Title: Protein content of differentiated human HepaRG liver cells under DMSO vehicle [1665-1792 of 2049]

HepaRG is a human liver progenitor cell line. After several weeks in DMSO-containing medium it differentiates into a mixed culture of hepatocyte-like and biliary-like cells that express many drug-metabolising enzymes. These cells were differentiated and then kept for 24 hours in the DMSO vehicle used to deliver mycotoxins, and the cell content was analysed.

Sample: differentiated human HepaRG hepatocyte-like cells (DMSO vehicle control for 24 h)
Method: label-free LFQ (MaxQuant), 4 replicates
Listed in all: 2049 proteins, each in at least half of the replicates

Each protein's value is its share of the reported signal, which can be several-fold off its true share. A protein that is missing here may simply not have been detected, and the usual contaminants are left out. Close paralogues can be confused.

1665. NHERF2: 68 ppm
1666. USP9X: 68 ppm
1667. MRPL1: 68 ppm
1668. COMTD1: 68 ppm
1669. DHX15: 68 ppm
1670. MRPL49: 67 ppm
1671. HSPB8: 67 ppm, detected in 2 of 4
1672. CTPS1: 67 ppm
1673. ATAD3A: 67 ppm
1674. ACADS: 67 ppm
1675. MRPL21: 67 ppm
1676. AP1G1: 67 ppm
1677. SRRT: 67 ppm
1678. MPV17: 67 ppm
1679. ABCB1: 67 ppm
1680. STAT3: 67 ppm
1681. LBR: 67 ppm
1682. MRE11: 66 ppm, detected in 3 of 4
1683. CPSF7: 66 ppm
1684. MRPL14: 66 ppm, detected in 3 of 4
1685. CDK5RAP3: 66 ppm
1686. COPS8: 66 ppm
1687. PRMT1: 66 ppm
1688. TPP2: 66 ppm
1689. SDR39U1: 66 ppm
1690. ALDH18A1: 66 ppm
1691. SEC23B: 66 ppm
1692. SUSD2: 65 ppm
1693. HEBP2: 65 ppm
1694. CIAPIN1: 65 ppm
1695. UBA3: 65 ppm
1696. GNAQ: 65 ppm
1697. AP3M1: 65 ppm
1698. P4HA2: 65 ppm, detected in 3 of 4
1699. SDCBP: 65 ppm, detected in 3 of 4
1700. MYLK: 65 ppm
1701. TMX1: 65 ppm
1702. CLNS1A: 65 ppm, detected in 3 of 4
1703. FAM3C: 65 ppm
1704. ARF5: 64 ppm, detected in 2 of 4
1705. ADSS1: 64 ppm
1706. UGT2B7: 64 ppm
1707. EIF4G2: 64 ppm
1708. EMC2: 64 ppm, detected in 3 of 4
1709. UPF1: 64 ppm
1710. PPME1: 64 ppm
1711. NAGA: 64 ppm
1712. ARMC1: 64 ppm
1713. MGST2: 64 ppm, detected in 3 of 4
1714. STIM1: 64 ppm
1715. GMPPA: 63 ppm
1716. FAF2: 63 ppm
1717. NAGK: 63 ppm
1718. DLG1: 63 ppm
1719. ABCC3: 63 ppm
1720. NT5C2: 63 ppm
1721. MRPS10: 63 ppm, detected in 3 of 4
1722. CYP4F3: 62 ppm
1723. RAB35: 62 ppm
1724. NDUFAF4: 62 ppm
1725. DPY30: 62 ppm
1726. NFIC: 62 ppm
1727. PSMB9: 61 ppm
1728. CD2AP: 61 ppm
1729. PPCS: 61 ppm
1730. ADPRS: 61 ppm
1731. CLUH: 61 ppm
1732. PEA15: 61 ppm
1733. PBDC1: 61 ppm
1734. DDX6: 61 ppm
1735. STT3B: 61 ppm
1736. COPS5: 60 ppm
1737. PUDP: 60 ppm
1738. MRPL58: 60 ppm
1739. TSNAX: 60 ppm
1740. CADM1: 60 ppm, detected in 3 of 4
1741. JPT2: 60 ppm
1742. SCO2: 60 ppm
1743. SNX12: 60 ppm
1744. PYM1: 60 ppm
1745. PPP1CA/PPP1CC: 60 ppm
1746. RPS6KA3: 60 ppm
1747. MEMO1: 60 ppm
1748. NUDT19: 60 ppm
1749. OGA: 60 ppm, detected in 3 of 4
1750. CHORDC1: 59 ppm
1751. TIPRL: 59 ppm, detected in 3 of 4
1752. TXN2: 59 ppm, detected in 2 of 4
1753. SEPHS1: 59 ppm
1754. TMOD3: 59 ppm
1755. RHOB: 59 ppm, detected in 3 of 4
1756. BCS1L: 58 ppm
1757. DNAJC11: 58 ppm
1758. COQ7: 58 ppm
1759. DHODH: 58 ppm
1760. COQ6: 58 ppm
1761. APPL1: 58 ppm
1762. XRN2: 58 ppm
1763. SF3A3: 58 ppm
1764. GDAP1: 58 ppm
1765. PTER: 57 ppm
1766. EML4: 57 ppm
1767. OTC: 57 ppm
1768. SCRN2: 57 ppm
1769. ECPAS: 56 ppm
1770. AP3S1: 56 ppm
1771. VPS36: 56 ppm
1772. GYG1: 56 ppm, detected in 3 of 4
1773. PLIN2: 56 ppm
1774. UBA6: 56 ppm
1775. CLPP: 56 ppm, detected in 3 of 4
1776. IGF2R: 56 ppm
1777. RAP1GDS1: 56 ppm
1778. KLC4: 56 ppm
1779. LYRM7: 56 ppm, detected in 2 of 4
1780. MVD: 56 ppm
1781. FERMT2: 56 ppm
1782. RTCA: 55 ppm
1783. LSM6: 55 ppm
1784. METAP1: 55 ppm, detected in 3 of 4
1785. FUNDC2: 55 ppm
1786. L3HYPDH: 55 ppm, detected in 3 of 4
1787. KPNA6/KPNA5: 55 ppm
1788. VPS4A: 55 ppm, detected in 3 of 4
1789. PTGFRN: 55 ppm
1790. FUCA2: 55 ppm
1791. OSGEP: 55 ppm
1792. RCC1: 55 ppm